**B9d1 B9 domain-containing protein 1 in Mus musculus**

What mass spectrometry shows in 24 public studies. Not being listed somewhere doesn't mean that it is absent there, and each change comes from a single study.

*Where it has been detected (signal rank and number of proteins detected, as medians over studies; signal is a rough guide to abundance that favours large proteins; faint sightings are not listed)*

• retina | rank 3200 of 7300 (3 studies, 2900 to 4400)
• gonadal white adipocytes | rank 3500 of 7600 (1 study)
• brain endothelial cells | rank 4300 of 7200 (1 study)
• hypothalamus | rank 4200 of 6000 (1 study)
• round spermatids | rank 4600 of 7000 (1 study)
• pancreatic islets | rank 5200 of 8500 (2 studies, 4400 to 5900)
• forebrain | rank 4900 of 7600 (1 study)
• Hepa 1-6 cells | rank 5000 of 7800 (1 study)
• lung | rank 5500 of 9100 (3 studies, 5300 to 6700)
• testis | rank 5500 of 8400 (1 study)
• kidney glomerulus | rank 5700 of 8800 (1 study)

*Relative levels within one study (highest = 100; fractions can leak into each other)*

• fractions of neural stem cells: nucleus 100, whole 54, cytosol 45
• fractions of 4T1 cells: motile vesicles 100, large extracellular vesicles 43, 2800 g pellet 34, blebbisomes 22, down to small extracellular vesicles 17

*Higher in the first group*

• C2C12 mouse myoblast cells; Zbed6 knockout vs wild type: 1.6x
• sorted male germ cells from mouse testis; zygotene vs leptotene spermatocytes: quantified only in Zygotene (n=3)
• sorted male germ cells from mouse testis; early pachytene vs zygotene spermatocytes: 5x (n=3)

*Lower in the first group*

• splenic follicular B cells from mice, sorted and activated in culture with anti-IgM and IL-4 for 24 h; Myc knockout vs control: quantified only in Control (n=3)
• Lin-negative leukemia stem cells sorted from spleens of leukemic mice; Slc6a6 (TauT) knockout vs wild type: 2.2x (n=5)
• whole lung of C57BL/6 mice; old (24 months) vs young (3 months): quantified only in young (n=4)
• allograft tumors of mouse melanoma cells grown in C57BL/6 mice; Ndufs4 knockout vs non-targeting control: 1.5x (n=4)

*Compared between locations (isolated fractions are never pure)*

• extracellular vesicles from mouse 4T1 breast cancer cells; MoVes vs small EVs: 6.7x higher (n=3)
• extracellular vesicles from mouse 4T1 breast cancer cells; MoVes vs large EVs: 2x higher (n=3)
• Mus musculus nuclear extract; kidney vs liver, ZT4: quantified only in Kidney ZT4 (n=3)
• mouse neural stem cells; nucleus vs whole cell input: 1.8x higher (n=4)
• mouse neural stem cells; nucleus vs cytosol: 2.2x higher (n=4)